== Mus musculus Arhgap1 (Rho GTPase-activating protein 1) [Q5FWK3] (entries 1 to 244 of 489) ==

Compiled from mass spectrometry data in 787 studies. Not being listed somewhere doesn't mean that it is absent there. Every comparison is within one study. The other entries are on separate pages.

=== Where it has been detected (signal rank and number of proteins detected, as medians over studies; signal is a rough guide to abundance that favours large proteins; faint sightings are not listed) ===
  glomeruli	#210 of 9700 (1 study)
  liver endothelial cells	#200 of 4100 (1 study)
  granulosa cells	#200 of 3200 (1 study)
  mesangial cells	#230 of 3500 (1 study)
  midbrain	#280 of 5100 (1 study)
  kidney glomerulus	#400 of 8800 (1 study)
  pancreatic islets	#370 of 5700 (6 studies, 270 to 590)
  glomerular endothelial cells	#340 of 4000 (1 study)
  peritoneal mast cells	#370 of 4700 (1 study)
  nucleus pulposus	#370 of 4300 (1 study)
  liver sinusoidal endothelial cells	#470 of 6500 (1 study)
  thymus	#530 of 7800 (3 studies, 410 to 790)
  spinal cord macrophages	#620 of 8400 (1 study)
  bone marrow neutrophils	#420 of 3700 (4 studies, 270 to 470)
  distal colon	#530 of 6000 (1 study)
  peritoneal macrophages	#580 of 6800 (1 study)
  iKras PDAC cells	#510 of 5100 (1 study)
  proximal colon	#560 of 5900 (1 study)
  CD4+ T cells	#560 of 6100 (9 studies, middle half 410 to 850)
  preosteoclasts	#560 of 5600 (1 study)
  small cell lung cancer cells	#570 of 5700 (1 study)
  stomach	#660 of 7700 (3 studies, 650 to 1100)
  tenocytes	#600 of 6200 (1 study)
  lung fibroblasts	#660 of 7100 (1 study)
  bone marrow inflammatory monocytes	#640 of 6700 (1 study)
  spleen T cells	#460 of 3300 (1 study)
  lung	#570 of 5000 (21 studies, middle half 400 to 650)
  podocytes	#600 of 5500 (2 studies, 310 to 880)
  lung adenocarcinoma cells	#600 of 5500 (1 study)
  pericytes	#580 of 5000 (1 study)
  thoracic aorta	#750 of 7900 (1 study)
  intestinal epithelial cells	#720 of 7300 (1 study)
  peritoneal exudate cells	#590 of 4700 (1 study)
  spleen	#680 of 6300 (12 studies, middle half 630 to 920)
  cardiac outflow tract	#680 of 6200 (1 study)
  gonadal white adipocytes	#760 of 7600 (1 study)
  Hoxb8-derived neutrophils	#550 of 3900 (1 study)
  lung neutrophils	#560 of 4000 (2 studies, 440 to 670)
  naive CD4+ T cells	#520 of 3500 (4 studies, 290 to 930)
  activated splenocytes	#630 of 5000 (1 study)
  colon epithelial cells	#620 of 4700 (5 studies, 550 to 950)
  medial prefrontal cortex	#440 of 2400 (1 study)
  gastric epithelial cells	#600 of 4400 (1 study)
  alveolar macrophages	#580 of 4000 (1 study)
  C2C12 cells	#710 of 6100 (2 studies, 700 to 720)
  lymph node fibroblastic reticular cells	#480 of 2800 (1 study)
  hippocampal neurons	#790 of 7300 (2 studies, 740 to 840)
  spermatocytes	#770 of 7000 (1 study)
  pancreatic epithelial cells	#680 of 5400 (1 study)
  pancreatic cancer cells	#790 of 7100 (1 study)
  primary neurons	#900 of 9200 (1 study)
  MutuDC cells	#770 of 6400 (1 study)
  muscle stem cells	#740 of 5900 (2 studies, 420 to 1100)
  γδT17 cells	#760 of 6100 (1 study)
  sublingual gland	#610 of 3900 (1 study)
  cortical cultures (Mus musculus with Human alphaherpesvirus 1)	#630 of 4100 (1 study)
  Hepa 1-6 cells	#790 of 6100 (2 studies)
  intestinal smooth muscle	#310 of 960 (1 study)
  ovary	#840 of 6900 (2 studies, 770 to 920)
  cultured hippocampal neurons	#680 of 4400 (1 study)
  activated B cells	#900 of 7800 (2 studies, 460 to 1300)
  AML cells	#770 of 5600 (1 study)
  subcutaneous adipose tissue	#820 of 6200 (2 studies, 550 to 1100)
  small mesenteric artery	#340 of 1100 (1 study)
  prefrontal cortex	#790 of 5600 (4 studies, 610 to 1000)
  visceral adipose tissue	#840 of 6300 (2 studies, 540 to 1100)
  calvaria	#710 of 4600 (1 study)
  Paneth cells (Mus musculus with Salmonella enterica)	#720 of 4600 (1 study)
  epididymal white adipose tissue	#740 of 4800 (5 studies, 670 to 1300)
  paw skin	#890 of 6900 (2 studies, 800 to 980)
  corpus callosum	#770 of 5100 (2 studies)
  blood myeloid cells	#840 of 6000 (1 study)
  monocytic MDSCs	#470 of 1900 (1 study)
  IMG microglial cells	#960 of 7700 (2 studies, 750 to 1200)
  Paneth cells	#740 of 4600 (1 study)
  brain endothelial cells	#670 of 3700 (6 studies, 330 to 910)
  thalamus	#790 of 5200 (2 studies, 780 to 810)
  natural killer cells	#750 of 4600 (1 study)
  pancreas	#920 of 7000 (3 studies, 840 to 1200)
  lung tumor	#780 of 5000 (2 studies, 650 to 910)
  striatum	#780 of 4900 (10 studies, middle half 580 to 1000)
  neural retina	#880 of 6200 (2 studies, 780 to 970)
  forearm bone	#890 of 6400 (1 study)
  cornea	#350 of 1000 (2 studies)
  hippocampal CA pyramidal cell layer	#680 of 3800 (1 study)
  cardiac endothelial cells	#520 of 2100 (1 study)
  mast cells	#920 of 6600 (1 study)
  glomerulus	#740 of 4200 (5 studies, 440 to 2000)
  naive CD8+ T cells	#790 of 4700 (2 studies, 770 to 820)
  bone marrow monocytes	#740 of 4100 (1 study)
  colon epithelium (Mus musculus with Citrobacter rodentium)	#930 of 6300 (1 study)
  cultured microglia	#980 of 7000 (1 study)
  peripheral nerve	#640 of 2900 (1 study)
  fibroblasts	#940 of 6400 (2 studies, 880 to 990)
  T-cell blasts	#760 of 4100 (1 study)
  calvarial osteoblasts	#820 of 4800 (1 study)
  MEF cells	#840 of 5100 (1 study)
  leukemia stem cells	#920 of 6100 (2 studies, 340 to 1500)
  activated CD4+ T cells	#800 of 4600 (2 studies, 670 to 930)
  embryo head	#1000 of 7400 (1 study)
  hepatoma cells	#1100 of 8600 (1 study)
  blastocyst	#770 of 4200 (5 studies, 500 to 850)
  cancer-associated fibroblasts	#890 of 5500 (1 study)
  frontal cortex	#780 of 4200 (3 studies, 490 to 1100)
  synovial fluid	#530 of 2000 (1 study)
  colon	#690 of 3300 (12 studies, middle half 580 to 770)
  lens fiber cells	#580 of 2300 (1 study)
  alveolar type 2 cells	#740 of 3700 (1 study)
  hypothalamus	#760 of 3900 (9 studies, middle half 660 to 940)
  kidney tubules	#950 of 6100 (2 studies, 850 to 1000)
  intestinal organoids	#830 of 4600 (3 studies, 650 to 1000)
  retina	#820 of 4400 (13 studies, middle half 730 to 860)
  hippocampus	#790 of 4100 (46 studies, middle half 690 to 960)
  large intestine	#1100 of 7300 (1 study)
  CD8+ T cells	#1000 of 6500 (15 studies, middle half 740 to 1100)
  cortex	#720 of 3400 (4 studies, 640 to 1100)
  cortical cultures	#810 of 4200 (1 study)
  cecum	#810 of 4200 (1 study)
  bEnd.3 cells	#920 of 5300 (2 studies, 800 to 1000)
  late 2-cell embryo	#910 of 5200 (2 studies, 880 to 930)
  olfactory bulb	#760 of 3600 (3 studies, 560 to 2500)
  forepaw	#740 of 3500 (1 study)
  small intestine	#980 of 6000 (2 studies, 650 to 1300)
  right atrium	#940 of 5500 (2 studies, 760 to 1100)
  CLU177 cells	#820 of 4100 (1 study)
  abscess interface (Mus musculus with Staphylococcus aureus)	#600 of 2200 (1 study)
  brain	#840 of 4400 (46 studies, middle half 690 to 1100)
  lens	#710 of 3100 (2 studies, 600 to 820)
  cornea (Mus musculus with Homo sapiens)	#370 of 830 (1 study)
  blood basophils	#780 of 3700 (1 study)
  bone marrow	#860 of 4400 (4 studies, 560 to 1100)
  kidney	#900 of 4800 (26 studies, middle half 790 to 1100)
  RAW264.7 cells	#920 of 5100 (4 studies, 560 to 1100)
  small intestine epithelium	#850 of 4200 (2 studies, 750 to 950)
  skin fibroblasts	#970 of 5400 (1 study)
  bone marrow-derived macrophages	#810 of 3600 (13 studies, middle half 640 to 880)
  Ba/F3 cells	#950 of 4900 (3 studies, 820 to 1100)
  kidney (Mus musculus with Mouse kidney parvovirus)	#620 of 2100 (1 study)
  embryonic fibroblasts	#950 of 4800 (26 studies, middle half 730 to 1100)
  cortico-hippocampal neurons	#840 of 3800 (1 study)
  back skin	#820 of 3600 (1 study)
  Hoxb8-derived macrophages	#900 of 4300 (1 study)
  MIN6 cells	#1000 of 5600 (2 studies, 430 to 1600)
  splenic CD4+ T cells	#560 of 1700 (1 study)
  inhibitory forebrain neurons	#840 of 3800 (1 study)
  late 1-cell embryo	#1000 of 5200 (2 studies, 970 to 1000)
  cerebral cortex	#920 of 4400 (16 studies, middle half 680 to 1100)
  cortical thymic epithelial cells	#760 of 2900 (1 study)
  immortalized bone marrow-derived macrophages	#960 of 4800 (4 studies, 670 to 2200)
  BV-2 cells	#1100 of 6000 (5 studies, 930 to 1200)
  AML12 cells	#1100 of 5600 (2 studies, 1000 to 1100)
  middle cerebral artery	#460 of 1100 (1 study)
  pelvis	#1100 of 6100 (1 study)
  aortic root	#700 of 2400 (1 study)
  B16 cells	#1100 of 5600 (1 study)
  neural progenitor cells	#970 of 4600 (2 studies, 740 to 1200)
  cortical neurons	#1000 of 4900 (9 studies, middle half 940 to 1100)
  circle of Willis	#910 of 4000 (1 study)
  femur	#1100 of 6200 (1 study)
  cytotoxic T cells	#1200 of 6600 (5 studies, 1000 to 1300)
  lung endothelial cells	#430 of 900 (1 study)
  tear fluid	#520 of 1300 (2 studies, 470 to 580)
  jejunum	#1100 of 5400 (3 studies, 670 to 1300)
  neocortex	#1000 of 5100 (1 study)
  head	#1100 of 5800 (1 study)
  subcutaneous white adipose tissue	#1100 of 6100 (3 studies, 630 to 1400)
  embryo	#1100 of 5400 (2 studies, 1000 to 1100)
  T cells	#1100 of 5100 (4 studies, 430 to 1600)
  colon (Mus musculus with Citrobacter rodentium)	#1000 of 4700 (1 study)
  BMA3.1A7 cells	#1100 of 5500 (1 study)
  lung tumor-derived cells	#630 of 1800 (1 study)
  intestine	#1300 of 7600 (3 studies, 990 to 1400)
  blood plasma	#630 of 1700 (2 studies, 560 to 690)
  aorta	#900 of 3600 (5 studies, 750 to 1200)
  left atrium	#1100 of 5300 (2 studies, 840 to 1300)
  microglia	#1100 of 5600 (10 studies, middle half 940 to 1300)
  NIH-3T3 cells	#1000 of 4600 (8 studies, middle half 920 to 1200)
  blood progenitor cells	#1400 of 8300 (1 study)
  gonadal adipose tissue	#1200 of 6400 (1 study)
  B cells	#1200 of 6000 (3 studies, 1100 to 2000)
  preCFU-E bone marrow progenitors	#1000 of 4400 (1 study)
  trachea	#550 of 1300 (1 study)
  pancreatic cancer organoids	#1100 of 5100 (1 study)
  skin	#790 of 2600 (4 studies, 660 to 1100)
  superior mesenteric artery	#760 of 2400 (1 study)
  kidney abscess (Mus musculus with Staphylococcus aureus)	#710 of 2100 (1 study)
  submandibular gland	#970 of 3900 (1 study)
  somites	#1400 of 7500 (1 study)
  MII oocytes	#1100 of 5200 (3 studies, 1100 to 1200)
  Th2 cells	#1300 of 7200 (2 studies, 830 to 1800)
  testis	#1200 of 5500 (8 studies, middle half 1000 to 1900)
  astrocytes	#1300 of 6800 (2 studies, 980 to 1600)
  spermatogonia	#1200 of 5900 (2 studies, 690 to 1700)
  preMegE bone marrow progenitors	#1000 of 4200 (1 study)
  heart left ventricle	#1100 of 4600 (4 studies, 660 to 1700)
  aortic arch	#700 of 1900 (2 studies, 600 to 800)
  CT26 cells	#730 of 2100 (1 study)
  forebrain	#1100 of 4700 (2 studies, 890 to 1300)
  bone marrow-derived dendritic cells (Mus musculus with Murine coronavirus)	#810 of 2600 (1 study)
  MPC3 cells	#810 of 2500 (1 study)
  3T3-L1 adipocytes	#870 of 3000 (1 study)
  hepatocellular carcinoma tumor	#530 of 1100 (1 study)
  spinal cord neural stem cells	#1200 of 5400 (1 study)
  Pfa1 cells	#1000 of 4100 (1 study)
  morula	#800 of 2400 (4 studies, 690 to 1000)
  splenic red pulp macrophages	#1300 of 6400 (1 study)
  dentate gyrus	#1000 of 3800 (2 studies, 360 to 1700)
  nucleus accumbens	#710 of 1900 (3 studies, 390 to 1000)
  full-grown oocytes	#930 of 3200 (2 studies, 750 to 1100)
  osteoclasts	#970 of 3400 (1 study)
  posterior presomitic mesoderm	#1400 of 7400 (1 study)
  dentate gyrus granule cell layer	#1000 of 3700 (1 study)
  anterior presomitic mesoderm	#1500 of 7500 (1 study)
  sciatic nerve	#1300 of 5500 (6 studies, 740 to 1500)
  bone marrow-derived dendritic cells	#910 of 2900 (2 studies, 910 to 920)
  immortalized macrophages	#1000 of 3400 (2 studies, 960 to 1100)
  reprogrammed hepatocytes	#1100 of 3800 (1 study)
  intestinal crypts	#1100 of 3800 (2 studies, 370 to 1800)
  macrophages	#1300 of 5500 (2 studies)
  ileum	#700 of 1600 (3 studies, 650 to 1000)
  adipose tissue	#1400 of 6500 (1 study)
  cortical neurons (Mus musculus with West Nile virus)	#1200 of 4800 (1 study)
  renal proximal tubule cells	#810 of 2000 (1 study)
  prostate	#990 of 3100 (2 studies, 930 to 1100)
  gastruloids	#1300 of 5000 (1 study)
  embryonic cerebral cortex	#1400 of 6200 (2 studies, 1300 to 1500)
  colon enterocytes	#700 of 1500 (1 study)
  spinal cord stem cell cultures	#1300 of 4900 (1 study)
  lymph node T cells	#1500 of 7000 (1 study)
  intestinal villus	#580 of 1000 (1 study)
  spleen B cells	#1400 of 5900 (2 studies, 1100 to 1700)
  pulmonary artery smooth muscle cells	#860 of 2200 (1 study)
  dorsal root ganglion macrophages	#790 of 1900 (1 study)
  LLC cells	#1400 of 5500 (1 study)
  mIMCD-3 cells	#1300 of 5100 (2 studies, 1200 to 1400)
  kidney cortex	#780 of 1700 (2 studies, 690 to 860)
  C2C12 myotubes	#1100 of 3700 (4 studies, 830 to 2000)
  B16-F10 cells	#1600 of 7400 (1 study)
  lineage-negative bone marrow cells	#1200 of 4000 (1 study)
  bone marrow pro/pre-B cells	#1200 of 4200 (1 study)
  cerebral microvessels	#910 of 2300 (1 study)
  motor cortex	#870 of 2100 (1 study)
  Th17 cells	#1300 of 4600 (2 studies, 750 to 1900)
  medial forebrain bundle	#740 of 1500 (1 study)